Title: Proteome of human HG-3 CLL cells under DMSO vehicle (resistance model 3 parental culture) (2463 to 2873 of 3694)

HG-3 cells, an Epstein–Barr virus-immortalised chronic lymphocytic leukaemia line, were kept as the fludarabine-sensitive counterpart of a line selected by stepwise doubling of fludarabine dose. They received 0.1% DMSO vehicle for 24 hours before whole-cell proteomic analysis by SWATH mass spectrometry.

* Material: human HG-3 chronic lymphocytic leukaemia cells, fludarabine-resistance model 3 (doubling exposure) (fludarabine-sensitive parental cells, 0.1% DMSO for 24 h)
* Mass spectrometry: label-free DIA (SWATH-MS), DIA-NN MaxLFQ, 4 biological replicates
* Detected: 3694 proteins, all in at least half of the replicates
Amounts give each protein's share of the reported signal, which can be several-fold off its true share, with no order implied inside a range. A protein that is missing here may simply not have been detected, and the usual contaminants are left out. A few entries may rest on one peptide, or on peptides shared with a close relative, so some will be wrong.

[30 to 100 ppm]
* AAGAB
* AARS2
* AASDHPPT
* AATF
* ABCA7
* ABCB10
* ABCD3
* ABHD16A
* ABRAXAS2
* ACBD3
* ACSL5
* ADD1
* ADD3
* ADO
* ADPRH
* AGFG2
* AGO2
* AKAP13
* AKT2
* ALAD
* ALCAM
* ALG5
* ANAPC1
* ANAPC2
* APOOL
* ARID3B
* ARMC10
* ARMT1
* ARRB1
* ATP13A1
* ATP2C1
* ATP6AP1
* ATP6V0A1
* ATP6V1C1
* AUP1
* BAZ1A
* BCKDHB
* BCR
* BID
* BMS1
* BOD1L1
* BRAT1
* BRCC3
* BRD4
* CAMK1D
* CAPZA2
* CASP7
* CBLL1
* CCDC51
* CCR7
* CD99L2
* CDC16
* CDC42BPG
* CDC73
* CDK11B
* CDK12
* CDKN2AIP
* CERT1
* CHD1
* CHD3
* CHD8
* CHM
* CHUK
* CISD1
* CKAP4
* CNOT10
* COG6
* COMMD2
* COMMD4
* COX6C
* CPPED1
* CPSF4
* CR2
* CRLF3
* CRYL1
* CRYZL1
* CSNK2A2
* CTDP1
* CTR9
* CTSB
* CTSZ
* CUL4B
* CUSTOS
* CZIB
* DBT
* DDX3Y
* DDX49
* DHRS1
* DHRS11
* DMAC2L
* DNAJC17
* DOHH
* DPY30
* DUS3L
* DYNLT1
* ECI2
* EIF2B5
* ELF1
* ELOVL1
* ELP3
* ENDOD1
* EP400
* EPB41
* EPS15L1
* ERCC3
* EXOC2
* EXOC3
* EXOC7
* FAM50A
* FECH
* FGR
* FHOD1
* FIS1
* FKBP15
* FKBP2
* FLYWCH2
* FN3KRP
* FNTA
* FRYL
* GALNT7
* GATD1
* GCFC2
* GCLC
* GGA2
* GID8
* GIT2
* GLB1
* GLCCI1
* GLMN
* GLTP
* GNA13
* GNL3L
* GNS
* GOLGA2
* GOLGA7
* GOLIM4
* GPATCH11
* GPX1
* GSK3A
* GSK3B
* GTF3C1
* GTPBP1
* GTPBP10
* HDDC2
* HDGFL2
* HEATR5B
* HEATR6
* HEBP2
* HEXB
* HIBADH
* HINT2
* HIRIP3
* HMGB1
* HMGCL
* HMGN2
* HMOX1
* HPF1
* HSD17B7
* HSF1
* HSPA13
* HTATIP2
* HYPK
* IFIT5
* INTS1
* INTS10
* INTS12
* IREB2
* IRF2BP2
* ISCA2
* ITPK1
* ITPR2
* ITSN2
* JAK3
* KCTD21
* KRI1
* KTI12
* LACTB
* LDAH
* LEMD2
* LIMD1
* LLPH
* LRPAP1
* LRSAM1
* MAIP1
* MAP2K4
* MAP3K5
* MARCHF5
* MCAT
* MCRIP1
* MDP1
* MED14
* MED18
* MED23
* MEMO1
* MESD
* METTL13
* MFN2
* MFSD10
* MICAL1
* MIDEAS
* MIOS
* MMGT1
* MOB3A
* MPST
* MRFAP1
* MRPL3
* MRPL32
* MRPL48
* MRPS10
* MRPS35
* MRPS5
* MRPS6
* MRPS7
* MRPS9
* MRRF
* MSH3
* MTA1
* MTFP1
* MTPN
* MVK
* MYCBP2
* MYO18A
* MYO1C
* N4BP1
* NAA20
* NAA25
* NADSYN1
* NCBP3
* NCOR1
* NDE1
* NDUFAF7
* NDUFB3
* NELFCD
* NFKBIB
* NFU1
* NGDN
* NIBAN1
* NIPSNAP1
* NKRF
* NMI
* NMNAT1
* NRBP1
* NSUN5
* NUP58
* NVL
* NXF1
* OGFR
* ORC2
* OVCA2
* PAF1
* PAK1
* PALS2
* PANK4
* PARN
* PARP14
* PCYT1A
* PEX14
* PHAX
* PHGDH
* PHIP
* PI4KA
* PIGT
* PIH1D1
* PIK3AP1
* PIP5K1C
* POLR1B
* POLR1E
* PPCS
* PPME1
* PPP1R21
* PPP2R5A
* PPP2R5E
* PPP6R2
* PPP6R3
* PRKRA
* PTPA
* PTPRCAP
* PUDP
* QTRT2
* RAB11B
* RAB29
* RAB5A
* RASA1
* RASSF2
* RASSF5
* RBCK1
* RBM19
* RBM38
* RBM42
* RBM6
* RELA
* RHEB
* RHOF
* RIC8A
* RIOK1
* RNF114
* RNGTT
* RPL7L1
* RPP30
* RPTOR
* RRP1
* RRP8
* RUFY1
* SAMD1
* SARM1
* SBNO1
* SCAF4
* SCLY
* SCPEP1
* SCYL2
* SEC11C
* SEC24D
* SEL1L
* SENP1
* SENP3
* SH3BP1
* SHC1
* SIPA1
* SLAIN2
* SLC25A4
* SMNDC1
* SMPD4
* SMYD5
* SNX15
* SNX6
* SPAG9
* SPEN
* SPRYD4
* STAT2
* STAT6
* STEEP1
* STIM1
* STX11
* STX4
* STX5
* STX6
* STXBP2
* SUGP1
* SUPV3L1
* SUZ12
* SYF2
* TAF15
* TAF3
* TBC1D10B
* TBC1D15
* TBCE
* TBCEL
* TCF20
* TECR
* TEX264
* TFDP1
* THEM6
* THOC1
* THOC2
* THUMPD3
* TIA1
* TIMM17B
* TK1
* TLK1
* TMED8
* TMEM205
* TMEM230
* TNIP1
* TNPO2
* TP53BP1
* TPRKB
* TRIM33
* TRIM56
* TRMT2A
* TRMT61A
* TSSC4
* TUBB2A
* TUT1
* TYK2
* UBA7
* UBE2G2
* UBE2O
* UBE2V2
* UBQLN2
* UCKL1
* UFSP2
* UNC119
* UNC119B
* UQCC6
* URI1
* USP24
* USP8
* VCPIP1
* VPS16
* VPS26C
* VPS37B
* VPS4A
* WARS2
* WDR33
* WDR43
* WDR54
* WDR6
* WTAP
* XPO4
* YARS2
* YIPF3
* YME1L1
* YTHDC1
* YTHDF1
* ZAP70
* ZC3H7A
* ZDHHC13
* ZFP91
* ZFPL1
* ZNF318
* ZNF622